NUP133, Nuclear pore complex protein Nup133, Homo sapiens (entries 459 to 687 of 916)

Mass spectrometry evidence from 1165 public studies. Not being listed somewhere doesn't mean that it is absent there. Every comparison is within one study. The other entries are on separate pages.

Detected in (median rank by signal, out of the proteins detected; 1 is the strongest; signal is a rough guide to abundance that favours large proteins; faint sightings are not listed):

• MEG-01 cells  no. 2200 of 7300 (2 studies)
• Panc-1 cells  no. 2100 of 6600 (5 studies, 940 to 2600)
• cholangiocytes  no. 2200 of 7500 (1 study)
• KARPAS-45 cells  no. 1500 of 3400 (1 study)
• exocrine pancreas parenchyma  no. 2000 of 5900 (1 study)
• A431/CCKBR cells  no. 1500 of 3500 (1 study)
• kidney endothelial cells  no. 2400 of 8500 (1 study)
• lung endothelial cells  no. 2400 of 8500 (1 study)
• aortic smooth muscle cells  no. 1900 of 5300 (1 study)
• regulatory T cells  no. 1400 of 3100 (1 study)
• WPMY-1 cells  no. 1400 of 3100 (1 study)
• bone marrow plasma cells  no. 1800 of 4900 (2 studies, 1300 to 2300)
• iPSC-derived midbrain progenitor cells  no. 2100 of 6700 (1 study)
• EBC-1 cells  no. 1800 of 5000 (2 studies, 1300 to 2300)
• aortic endothelial cells  no. 2000 of 6100 (2 studies, 1700 to 2300)
• bronchial epithelial cells (Homo sapiens with Severe acute respiratory syndrome-related coronavirus)  no. 1900 of 5400 (1 study)
• HGEK-16 gingival keratinocytes (Homo sapiens with Aggregatibacter actinomycetemcomitans)  no. 1500 of 3300 (1 study)
• PC-3 and PC-3M cells  no. 1300 of 2600 (1 study)
• umbilical cord blood  no. 1200 of 2200 (1 study)
• teratoma  no. 1500 of 3400 (1 study)
• Caki-1 cells  no. 1400 of 2800 (2 studies, 1300 to 1500)
• RPMI-8226 cells  no. 2100 of 6200 (2 studies, 1800 to 2300)
• intestinal epithelial cell monolayers  no. 1900 of 5500 (1 study)
• ACHN cells  no. 1500 of 3400 (1 study)
• EGI-1 cells  no. 2000 of 5800 (1 study)
• heart left ventricle  no. 2200 of 6800 (2 studies, 1600 to 2700)
• low-density neutrophils  no. 1500 of 3200 (1 study)
• conventional CD4+ T cells  no. 1400 of 3000 (1 study)
• monocyte-derived mature dendritic cells (Homo sapiens with Human alphaherpesvirus 2)  no. 1600 of 3900 (1 study)
• NCI-H23 cells  no. 2100 of 6100 (2 studies, 1700 to 2400)
• pancreatic tumor  no. 2400 of 8200 (2 studies, 1900 to 2900)
• liver metastasis  no. 2200 of 7000 (1 study)
• pancreas  no. 2100 of 6200 (3 studies, 2000 to 2200)
• internal thoracic artery endothelial cells  no. 1500 of 3000 (1 study)
• bronchial epithelial cells  no. 1800 of 4600 (2 studies, 1800 to 1900)
• placental villi  no. 1500 of 3200 (1 study)
• skin fibroblasts  no. 1800 of 4300 (6 studies, 640 to 4900)
• HFF-1 cells  no. 1800 of 4700 (4 studies, 1300 to 2200)
• placental villi (Homo sapiens with Zika virus)  no. 1500 of 3200 (1 study)
• HSB-2 cells  no. 1600 of 3300 (1 study)
• CHME3 cells  no. 1700 of 3800 (1 study)
• T cells  no. 1700 of 4000 (5 studies, 1100 to 2000)
• iPSC-derived macrophages  no. 2000 of 5300 (3 studies, 1400 to 2600)
• cardiac endothelial cells  no. 2500 of 8400 (1 study)
• ovarian carcinoma  no. 1800 of 4400 (1 study)
• intestinal organoid monolayers (Homo sapiens with microbial community)  no. 2200 of 6300 (1 study)
• mature monocyte-derived dendritic cells (Homo sapiens with human herpesvirus 2)  no. 1700 of 3800 (1 study)
• esophagus  no. 2100 of 5900 (2 studies, 1800 to 2400)
• liver endothelial cells  no. 2500 of 8400 (1 study)
• HPB-ALL cells  no. 1600 of 3200 (1 study)
• olfactory neuroepithelial cells  no. 1500 of 2900 (1 study)
• H4 neuroglioma cells  no. 1600 of 3500 (1 study)
• BeWo b30 cells  no. 1700 of 4000 (1 study)
• pluripotent stem cell-derived neurons  no. 1700 of 4100 (1 study)
• jejunal enteroids  no. 2200 of 6700 (1 study)
• AC16 cells  no. 2200 of 6500 (2 studies, 1900 to 2600)
• bronchial epithelial cells (Homo sapiens with Severe acute respiratory syndrome coronavirus 2)  no. 2000 of 5400 (1 study)
• SK-BR-3 cells  no. 2100 of 5600 (3 studies, 780 to 2900)
• nasal epithelium ALI culture  no. 1800 of 4300 (1 study)
• neurons  no. 2100 of 5800 (1 study)
• kidney tubulointerstitium  no. 2300 of 6800 (1 study)
• cortical plate  no. 1400 of 2600 (1 study)
• Huh7 xenograft tumor (Homo sapiens with Mus musculus)  no. 1800 of 4400 (1 study)
• cortical neurons  no. 1300 of 2200 (1 study)
• epidermis of skin equivalent  no. 1700 of 3700 (1 study)
• Ramos cells  no. 1900 of 4500 (5 studies, 990 to 3600)
• C1R cells  no. 1300 of 2200 (1 study)
• WM-266-4 cells  no. 1400 of 2500 (1 study)
• HGEK-16 gingival keratinocytes  no. 1600 of 3100 (1 study)
• blood outgrowth endothelial cells  no. 2600 of 8300 (1 study)
• nasal epithelium ALI culture (Homo sapiens with Severe acute respiratory syndrome coronavirus 2)  no. 1900 of 4300 (1 study)
• KURAMOCHI cells  no. 2000 of 5100 (1 study)
• skin organoid epidermis  no. 2400 of 7100 (1 study)
• HGEK-16 gingival keratinocytes (Homo sapiens with Aggregatibacter aphrophilus with Aggregatibacter actinomycetemcomitans)  no. 1600 of 3300 (1 study)
• HMy2.C1R cells  no. 2500 of 7700 (1 study)
• differentiated neurons  no. 1600 of 3200 (1 study)
• skin  no. 2000 of 5000 (4 studies, 1500 to 3400)
• ECRF24 cells  no. 1700 of 3300 (1 study)
• SNU-387 cells  no. 2300 of 6300 (2 studies, 2200 to 2400)
• monocyte-derived macrophages  no. 2200 of 5800 (5 studies, 920 to 3100)
• MNT-1 cells  no. 2200 of 5800 (2 studies, 1800 to 2600)
• bone marrow mesenchymal stromal cells  no. 2000 of 4800 (2 studies, 1500 to 2500)
• epithelial cells  no. 1500 of 2900 (1 study)
• pancreatic stroma  no. 2100 of 5300 (1 study)
• neuroepithelial stem cells  no. 1600 of 3200 (1 study)
• H460 cells  no. 2000 of 4800 (2 studies, 1800 to 2200)
• double-positive cells  no. 2200 of 5800 (1 study)
• OVSAHO cells  no. 2100 of 5000 (1 study)
• NCH82 cells  no. 1500 of 2600 (1 study)
• breast tumor  no. 1900 of 4400 (6 studies, 1600 to 2500)
• lung adenocarcinoma cells  no. 2500 of 7100 (2 studies, 720 to 4200)
• SGBS preadipocytes  no. 1500 of 2600 (1 study)
• bone marrow leukemic blasts  no. 1400 of 2200 (1 study)
• foreskin fibroblasts  no. 1600 of 3000 (3 studies, 1000 to 2100)
• intermediate monocytes  no. 1900 of 4100 (1 study)
• blood neutrophils  no. 1900 of 4100 (7 studies, 1600 to 2900)
• tonsil  no. 2100 of 5000 (1 study)
• LX-2 cells  no. 2500 of 7300 (2 studies, 1300 to 3800)
• dermal fibroblasts  no. 2300 of 5800 (7 studies, 1600 to 3300)
• breast  no. 2400 of 6600 (2 studies, 2000 to 2900)
• meibomian gland carcinoma cells  no. 1800 of 3800 (1 study)
• skin-derived mast cells  no. 1900 of 4100 (1 study)
• monocytes (Homo sapiens with Zika virus)  no. 1600 of 2800 (1 study)
• adrenal medulla  no. 1500 of 2400 (1 study)
• SK-OV-3 cells  no. 2000 of 4400 (4 studies, 1500 to 2600)
• paraganglioma  no. 1800 of 3500 (1 study)
• trophectoderm stem cells  no. 1700 of 3000 (1 study)
• patient-derived glioblastoma cells  no. 1900 of 4100 (1 study)
• SK-MEL-239 cells  no. 2100 of 4700 (1 study)
• RERF-LC-KJ cells  no. 1800 of 3300 (1 study)
• neutrophils  no. 1700 of 3200 (3 studies, 750 to 2300)
• anterior lens capsule  no. 2300 of 5500 (1 study)
• THP-1 cells (Homo sapiens with Mycobacterium marinum)  no. 1700 of 3100 (1 study)
• SK-HEP-1 cells  no. 1900 of 3600 (1 study)
• SeAx cells  no. 1800 of 3500 (1 study)
• RCC4 cells  no. 2500 of 6300 (1 study)
• H1792 cells  no. 1700 of 2900 (1 study)
• endometrium  no. 2000 of 4000 (1 study)
• SUIT-2 cells  no. 1400 of 2100 (1 study)
• HFF-1 cells (Homo sapiens with Monkeypox virus)  no. 1700 of 3000 (1 study)
• UMRC-2 cells  no. 1500 of 2400 (1 study)
• lung  no. 2300 of 5300 (6 studies, 920 to 3100)
• coronary artery endothelial cells  no. 2200 of 4800 (2 studies)
• RMG-1 cells  no. 1600 of 2500 (1 study)
• epidermal keratinocytes  no. 1800 of 3400 (2 studies, 1700 to 2000)
• ventricular zone  no. 1600 of 2600 (1 study)
• hTERT-BJ-5ta fibroblasts  no. 1500 of 2300 (1 study)
• keratinocytes  no. 2100 of 4200 (5 studies, 1400 to 2600)
• myoblasts  no. 1800 of 3400 (1 study)
• H1299 cells  no. 2700 of 7300 (3 studies, 2300 to 4800)
• Tig120 fibroblasts  no. 1900 of 3500 (1 study)
• myocardium  no. 2500 of 6000 (1 study)
• macrophages  no. 2000 of 3900 (1 study)
• QH cells  no. 1900 of 3500 (1 study)
• iPSC-derived dopaminergic neurons  no. 3000 of 8800 (1 study)
• PL45 cells  no. 1600 of 2500 (1 study)
• myoblasts (Homo sapiens with Zika virus)  no. 1800 of 3300 (1 study)
• HCT-15 cells  no. 2500 of 5900 (2 studies, 1400 to 3500)
• hepatocytes  no. 2300 of 5100 (3 studies, 2000 to 2400)
• CD8+ T cells  no. 1700 of 2800 (2 studies, 1600 to 1800)
• Caki-2 cells  no. 1900 of 3300 (1 study)
• urinary bladder  no. 2200 of 4600 (1 study)
• adrenal gland  no. 2600 of 6300 (3 studies, 2400 to 2900)
• ES-2 cells  no. 2300 of 4800 (1 study)
• NIH:OVCAR-3 cells  no. 2300 of 4900 (1 study)
• luminal progenitor cells  no. 2500 of 5800 (1 study)
• NLF cells  no. 2000 of 3600 (1 study)
• intrahepatic cholangiocarcinoma cell lines  no. 1700 of 2700 (1 study)
• UPMM2 cells  no. 1800 of 3000 (1 study)
• NBL-S cells  no. 2100 of 3900 (1 study)
• subcutaneous adipose tissue  no. 2100 of 3900 (1 study)
• HMEC-1 cells  no. 1900 of 3300 (1 study)
• colon  no. 2200 of 4400 (4 studies, 2000 to 3100)
• cardiac organoids  no. 2400 of 5200 (2 studies, 1600 to 3300)
• liver spheroids  no. 2600 of 5900 (1 study)
• cardiac fibroblasts  no. 1700 of 2400 (1 study)
• gingival fibroblasts (Homo sapiens with Human alphaherpesvirus 1)  no. 2500 of 5200 (1 study)
• small airway  no. 1800 of 2600 (1 study)
• OMM2.5 cells  no. 2000 of 3400 (1 study)
• brain  no. 2600 of 5700 (2 studies, 2500 to 2700)
• bile duct  no. 2300 of 4600 (1 study)
• colorectal tumor  no. 2500 of 5100 (4 studies, 1500 to 2600)
• lung tumor  no. 2400 of 4700 (5 studies, 1000 to 2700)
• bone marrow mesenchymal progenitor cells  no. 2000 of 3500 (1 study)
• HEK293A cells  no. 2300 of 4400 (1 study)
• monocytes  no. 1900 of 2800 (1 study)
• coronary artery smooth muscle cells  no. 2100 of 3600 (2 studies, 2000 to 2200)
• IMR-32 cells  no. 2000 of 3200 (1 study)
• sputum  no. 1800 of 2600 (1 study)
• RD cells (Homo sapiens with Enterovirus A71)  no. 1800 of 2600 (1 study)
• hepatic progenitor cells  no. 2000 of 3400 (1 study)
• glioblastoma primary cells  no. 2000 of 3200 (1 study)
• circulating osteoprogenitor cells  no. 1900 of 2900 (1 study)
• intracellular in epithelial cells (Pseudomonas aeruginosa with Homo sapiens)  no. 2300 of 4200 (1 study)
• skeletal muscle  no. 2500 of 4900 (2 studies, 2200 to 2800)
• kidney tubules  no. 2500 of 5000 (1 study)
• H1975 cells  no. 2000 of 3000 (1 study)
• jejunal enterocytes  no. 2800 of 6200 (1 study)
• frontal lobe  no. 1900 of 3000 (1 study)
• cerebellum  no. 2200 of 3900 (1 study)
• placenta barrier model  no. 3000 of 7000 (1 study)
• JSQ-3 cells  no. 2100 of 3300 (1 study)
• kidney  no. 2300 of 3900 (3 studies, 2100 to 2400)
• exocrine pancreas  no. 2800 of 5800 (2 studies, 2600 to 2900)
• honeycomb cyst airway  no. 2200 of 3500 (1 study)
• Hs 766T cells  no. 1900 of 2700 (1 study)
• colorectal adenoma  no. 2700 of 5200 (2 studies, 2300 to 3000)
• skeletal muscle fibers  no. 2100 of 3200 (1 study)
• low-grade serous ovarian carcinoma cell lines  no. 2700 of 5500 (1 study)
• cartilage chondrocytes  no. 2100 of 3100 (1 study)
• VL-17A cells  no. 2900 of 6100 (1 study)
• oral squamous cell carcinoma  no. 2500 of 4600 (1 study)
• jejunal mucosa  no. 3000 of 6400 (1 study)
• kidney cortex  no. 2300 of 3600 (2 studies, 230 to 4300)
• microglia  no. 3200 of 7200 (1 study)
• stem cell-derived islets  no. 2600 of 4700 (1 study)
• cultured adipocytes  no. 3000 of 6000 (1 study)
• transplanted colon organoids  no. 2600 of 4700 (1 study)
• spleen  no. 2200 of 3200 (1 study)
• NCI-H1650 cells  no. 2300 of 3300 (1 study)
• sperm  no. 2800 of 5000 (4 studies, 2100 to 3100)
• colon mucosa  no. 2600 of 4200 (3 studies, 1700 to 2900)
• CaOV3 cells  no. 2800 of 5000 (1 study)
• liver  no. 2800 of 4900 (12 studies, middle half 2400 to 3100)
• pancreatic islets  no. 3000 of 5800 (2 studies, 2900 to 3100)
• head and neck squamous cell carcinoma tumor  no. 3800 of 9200 (1 study)
• hepatocyte spheroids  no. 2400 of 3700 (1 study)
• white matter  no. 3400 of 6900 (1 study)
• thyroid gland  no. 2600 of 4100 (2 studies)
• soleus muscle  no. 3100 of 5800 (1 study)
• thoracic aorta  no. 3400 of 6800 (1 study)
• IMR-90 cells  no. 3600 of 7500 (1 study)
• left ventricle  no. 3300 of 6200 (3 studies, 3200 to 3400)
• iPSC-derived midbrain dopaminergic neurons  no. 3400 of 6800 (2 studies, 3200 to 3700)
• vertebra  no. 3100 of 5700 (1 study)
• choroid plexus organoids  no. 3400 of 6300 (1 study)
• mammary epithelial and breast cancer cell lines  no. 2800 of 4300 (1 study)
• right atrium  no. 3200 of 5200 (2 studies, 3000 to 3400)
• left atrium  no. 3300 of 5300 (1 study)
• skull  no. 3300 of 5100 (1 study)
• SK-N-SH cells (Homo sapiens with Severe acute respiratory syndrome coronavirus 2)  no. 3100 of 4600 (1 study)
• interventricular septum  no. 3400 of 5400 (1 study)
• colon goblet cells  no. 3800 of 6800 (1 study)
• temporal cortex  no. 3500 of 5300 (1 study)
• pelvis  no. 3600 of 5400 (1 study)
• vertebra bone marrow  no. 3600 of 5400 (1 study)

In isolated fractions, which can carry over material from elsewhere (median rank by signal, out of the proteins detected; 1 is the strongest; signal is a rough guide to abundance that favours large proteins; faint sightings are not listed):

• PC-3 cells, membranes  no. 140 of 4600 (1 study)
• HEK293 cells, chromatin  no. 220 of 4500 (1 study)
• Huh7 cells, nucleus  no. 220 of 4200 (1 study)